Proteins of facial skin in juvenile female rhesus macaques (1 to 226 of 3394)

Facial skin was sampled from young female rhesus macaques for a proteomic survey of about thirty tissues across the lifespan. Whole tissue was lysed and analysed by label-free data-independent acquisition mass spectrometry.

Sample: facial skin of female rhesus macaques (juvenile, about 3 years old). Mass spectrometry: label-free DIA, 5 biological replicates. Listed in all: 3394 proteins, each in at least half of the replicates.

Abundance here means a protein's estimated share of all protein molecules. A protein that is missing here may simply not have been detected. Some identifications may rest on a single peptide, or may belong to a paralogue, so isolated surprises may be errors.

Id,Name,Amount (ppm),Detected in
H9Z595,,120000,5/5
EGK_15803,Albumin,78000,5/5
COL1A2,Collagen alpha-2(I) chain,72000,5/5
HBB,Hemoglobin subunit epsilon 1,51000,5/5
EGK_04613,Collagen alpha-1(III) chain,40000,5/5
ACTG1,"Actin, cytoplasmic 1",34000,5/5
A0A1D5Q690,,28000,5/5
HBA1,Hemoglobin subunit alpha,20000,5/5
ACTA2,"Actin, cytoplasmic 1",18000,5/5
A0A1D5Q8M5,,16000,5/5
DCN,Decorin,14000,5/5
MYL1,"Myosin light chain 1/3, skeletal muscle isoform",13000,5/5
KRT15,"Keratin, type I cytoskeletal 14",13000,5/5
KRT5,Keratin 5,13000,5/5
GAPDH,Glyceraldehyde-3-phosphate dehydrogenase,11000,5/5
KRT2,Keratin 2,11000,5/5
VIM,Vimentin,11000,5/5
A0A1D5R3S0,,10000,5/5
KRT10,"Keratin, type I cytoskeletal 10",8500,5/5
KRT1,"Keratin, type II cytoskeletal 1",8200,5/5
LUM,Lumican,8200,5/5
H2BC10,Histone H2B,7900,5/5
MYH1,"Myosin, heavy chain 1, skeletal muscle, adult",7200,5/5
EGK_03678,Cytokeratin-6A,6900,5/5
F6RL33,Ig-like domain-containing protein,6600,5/5
MYL11,Myosin light chain 11,6100,5/5
A0A1D5R944,,6000,5/5
OGN,Mimecan,5900,5/5
F6SYJ3,,5500,5/5
CKM,Creatine kinase M-type,4900,5/5
KRT8,"Keratin, type II cytoskeletal 8",4800,5/5
LOC694781,Uncharacterized protein,4500,5/5
F7B0Z5,,3800,5/5
H1-4,"H1.4 linker histone, cluster member",3700,5/5
EGK_12586,VWFA domain-containing protein,3400,5/5
A0A1D5R2J4,,3200,5/5
TPM3,Tropomyosin 3,3100,5/5
COL6A2,Collagen alpha-2(VI) chain,3000,5/5
PRELP,Prolargin,3000,5/5
EGK_13158,Collagen alpha-1(VI) chain,2800,5/5
COL6A3,Collagen alpha-3(VI) chain,2800,5/5
S100A6,Protein S100,2800,5/5
A0A1D5QQZ2,,2700,5/5
KRT13,Keratin 13,2400,5/5
LOC100428939,Myosin-7,2400,5/5
EEF1A1,Elongation factor 1-alpha,2300,5/5
CTTNBP2NL,CTTNBP2 N-terminal like,2100,5/5
AHNAK,AHNAK nucleoprotein,2000,5/5
PKM2,Pyruvate kinase,2000,5/5
F6ZH99,,1900,5/5
EGK_00189,phosphopyruvate hydratase,1900,5/5
A0A1D5Q361,,1800,5/5
A0A1D5Q4A7,,1700,5/5
G7NI41,,1700,5/5
SH2B1,Calcium-transporting ATPase,1700,5/5
EGK_01542,Heat shock 70 kDa protein 6,1700,5/5
TPI1,Triosephosphate isomerase,1600,5/5
EGK_08196,Myosin heavy chain 4,1600,5/5
HSPA8,Heat shock cognate 71 kDa protein,1500,5/5
A0A1D5QP80,,1500,5/5
NEFL,Neurofilament light polypeptide,1500,5/5
EGK_12095,Serotransferrin,1400,5/5
DPT,Dermatopontin,1400,5/5
H9H2N4,,1400,5/5
MB,Myoglobin,1300,5/5
SERPINA1,Alpha-1-antitrypsin,1300,5/5
LOC718983,Keratin 77,1300,5/5
A0A1D5R9W7,,1300,5/5
RPS27A,Ubiquitin-ribosomal protein eS31 fusion protein,1300,5/5
TPM2,Tropomyosin 2,1300,5/5
MDH2,Malate dehydrogenase,1300,5/5
ASPN,Asporin,1200,5/5
A0A1D5Q4D3,,1200,5/5
FABP5,Fatty acid binding protein 5,1200,5/5
EGK_06583,Hemoglobin epsilon chain,1200,5/5
ATP5F1A,ATP synthase subunit alpha,1200,5/5
F1D888,Anti-quaternary epitope monoclonal antibody light chain,1100,5/5
TXN,Thioredoxin,1100,5/5
F6QQP0,Ig-like domain-containing protein,1000,5/5
PRDX2,Peroxiredoxin-2,1000,5/5
ATP5F1B,ATP synthase subunit beta,990,5/5
KRT7,"Keratin, type II cytoskeletal 7",980,5/5
EGK_08707,"Keratin, type I cytoskeletal 14",930,5/5
TUBB,Tubulin beta chain,900,5/5
KRT79,Keratin 79,870,5/5
A0A1D5QZP3,,830,5/5
A0A1D5Q9B4,,810,5/5
EGK_03571,Alpha-1 type II collagen,790,5/5
A0A1D5QAJ7,,760,5/5
ALDH3A1,Aldehyde dehydrogenase,760,5/5
HSPH1,Heat shock protein 105 kDa,750,5/5
EGK_10254,Uncharacterized protein,750,5/5
PRDX1,Peroxiredoxin-1,750,5/5
EGK_05375,Malate dehydrogenase,740,5/5
MPZ,Myelin protein P0,740,5/5
GSN,Gelsolin,740,5/5
HSPB1,Heat shock protein beta-1,720,5/5
EGK_14818,Ribosomal protein,710,5/5
EGK_08613,Carbonic anhydrase,700,5/5
SFN,14-3-3 protein sigma,690,5/5
PYGM,"Alpha-1,4 glucan phosphorylase",680,5/5
PFN1,Profilin,670,5/5
MYL6,Myosin light polypeptide 6,640,5/5
A0A1D5R3A7,,620,5/5
H1-5,"H1.5 linker histone, cluster member",620,5/5
APOA1,Apolipoprotein A-I,590,5/5
EGK_08195,Myosin heavy chain 8,590,5/5
ANXA5,Annexin,590,5/5
MYH13,Myosin heavy chain 13,570,5/5
EGK_05927,Glutathione S-transferase,550,5/5
EGK_09600,Peptidyl-prolyl cis-trans isomerase,540,5/5
HSPA1B,Heat shock 70 kDa protein 1A/1B,540,5/5
ANXA1,Annexin,540,5/5
PLEC,Plectin,530,5/5
F7HQD3,,530,5/5
HSP90AB1,Heat shock protein 90 alpha family class B member 1,520,5/5
DSP,Desmoplakin,520,5/5
MYBPC1,"Myosin-binding protein C, slow-type",510,5/5
A0A1D5Q2V3,,510,4/5
PGK1,Phosphoglycerate kinase,500,5/5
PGAM1,Phosphoglycerate mutase,500,5/5
A0A1D5R1N5,,500,5/5
F7G0J9,,490,5/5
CDK4,Cyclin-dependent kinase 4,490,5/5
S100A4,Protein S100,490,5/5
SOD1,Superoxide dismutase [Cu-Zn],470,5/5
A0A1D5QKS9,,470,5/5
DES,Desmin,470,5/5
ATP2A2,Calcium-transporting ATPase,470,5/5
CSTB,Cystatin-B,450,5/5
LOC100425930,Tryptase delta 1,430,5/5
S100A10,Protein S100-A10,430,5/5
A0A1D5QBC7,,430,5/5
HNRNPK,Heterogeneous nuclear ribonucleoprotein K,430,5/5
H9H2V9,Ig-like domain-containing protein,420,5/5
COL4A2,Collagen type IV alpha 2 chain,420,5/5
EEF2,Elongation factor 2,410,5/5
F6ZHY1,,400,5/5
HRG,Histidine-rich glycoprotein,400,5/5
SLC25A4,ADP/ATP translocase,390,5/5
F7D7L3,Ig-like domain-containing protein,390,5/5
PDIA3,Protein disulfide-isomerase,390,5/5
STK11,"ATP synthase F(1) complex subunit delta, mitochondrial",380,5/5
EGK_01058,Glutathione S-transferase,380,5/5
EGK_02933,Coiled-coil domain containing 157,380,5/5
CFL1,Cofilin 1,370,5/5
A0A1D5R218,,370,5/5
RAB33B,small monomeric GTPase,370,5/5
F7HS59,Uncharacterized protein,360,5/5
BGN,Biglycan,360,5/5
PEBP1,Phosphatidylethanolamine-binding protein 1,360,5/5
NEFH,Uncharacterized protein,350,4/5
ENO2,phosphopyruvate hydratase,350,5/5
FLNA,Filamin-A isoform 1,350,5/5
EGK_02692,Actin-depolymerizing factor,340,5/5
POSTN,Periostin,330,5/5
EGK_13841,Heterogeneous nuclear ribonucleoproteins A2/B1,330,5/5
EGK_18628,Ig-like domain-containing protein,330,5/5
EGK_12957,Peptidase S1 domain-containing protein,320,5/5
Mamu-B,MHC class I protein,310,5/5
SLC25A43,Solute carrier family 25 member 43,310,5/5
COX5A,"Cytochrome c oxidase subunit 5A, mitochondrial",310,5/5
FASN,Fatty acid synthase,310,5/5
EGK_07584,Transitional endoplasmic reticulum ATPase,310,5/5
F6V6S9,,310,5/5
ANXA6,Annexin,310,5/5
TTR,Transthyretin,300,5/5
PKP1,Plakophilin-1,300,5/5
F6QFM9,,300,5/5
SLC25A3,Solute carrier family 25 member 3,300,5/5
EGK_02860,Ig-like domain-containing protein,290,5/5
AKR1D1,Aldo-keto reductase family 1 member D1,290,5/5
A0A1D5R999,,290,5/5
A0A1D5Q6L1,,290,5/5
A0A1D5RED3,,290,5/5
UQCRC1,"Cytochrome b-c1 complex subunit 1, mitochondrial",280,5/5
RPL29,60S ribosomal protein L29,280,5/5
JUP,Junction plakoglobin,280,5/5
F6U8V6,,280,4/5
RAB35,Ras-related protein Rab-35,280,5/5
TUBB1,Tubulin beta chain,270,5/5
MT-CO2,Cytochrome c oxidase subunit 2,270,5/5
VIPAS39,Spermatogenesis-defective protein 39 homolog,270,4/5
ALDH2,aldehyde dehydrogenase (NAD(+)),270,5/5
CALM1,EF-hand calcium-binding domain-containing protein 11,270,5/5
RPS3,Small ribosomal subunit protein uS3,260,5/5
PSAP,Prosaposin,260,5/5
APOA2,Apolipoprotein A-II,260,5/5
CAV1,Caveolin-1,260,5/5
CFAP44,Cilia- and flagella-associated protein 44,250,5/5
RPL14,Large ribosomal subunit protein eL14,250,5/5
LOC106996346,Small ribosomal subunit protein uS2,250,5/5
A0A1D5QPJ7,,250,5/5
A0A1D5QBY1,,250,5/5
LUZP1,Leucine zipper protein 1,250,5/5
VCL,Vinculin,250,5/5
F6ZCC4,,250,5/5
F6YW79,,250,5/5
RPAP2,RNA polymerase II subunit B1 CTD phosphatase RPAP2 homolog,240,5/5
F6U045,,240,5/5
TRAP1,"Heat shock protein 75 kDa, mitochondrial",240,5/5
CALML3,Calmodulin-like protein 3,240,5/5
GOT1,Aspartate aminotransferase,240,5/5
EGK_03689,Cytokeratin-2P,230,5/5
EGK_00225,Serine/threonine-protein kinase mTOR,230,5/5
PRDX6,Peroxiredoxin-6,230,5/5
CA3,Carbonic anhydrase,230,5/5
ACTN2,F-actin cross-linking protein,220,5/5
A0A1D5QZ82,,220,5/5
A0A1D5QVT4,,220,5/5
F6VZ47,,220,5/5
GC,Vitamin D-binding protein,220,5/5
ATP1A2,Sodium/potassium-transporting ATPase subunit alpha,220,5/5
ARHGAP31,Rho GTPase activating protein 31,220,5/5
A0A1D5RIU1,,220,5/5
RTN4,Reticulon,210,5/5
SERPINB5,Serpin B5,210,5/5
RPL8,Large ribosomal subunit protein uL2,210,5/5
A0A1D5Q9N7,,210,5/5
LOC720791,Ribonuclease inhibitor,210,5/5
CLEC3B,C-type lectin domain family 3 member B,210,5/5
A0A1D5QW32,,210,5/5
NME2,Nucleoside diphosphate kinase,210,5/5
DDX17,RNA helicase,200,5/5
BLVRB,Flavin reductase (NADPH),200,5/5
F6WHL1,,200,5/5

Dermal collagens and proteoglycans such as decorin and lumican sit near the top with the epidermal keratins 1, 2, 5, 10 and 15. Skeletal muscle proteins (MYL1, MYH1, creatine kinase M) are also prominent, most likely from facial muscles attached to the overlying skin. Albumin and hemoglobin reflect blood in the dermis.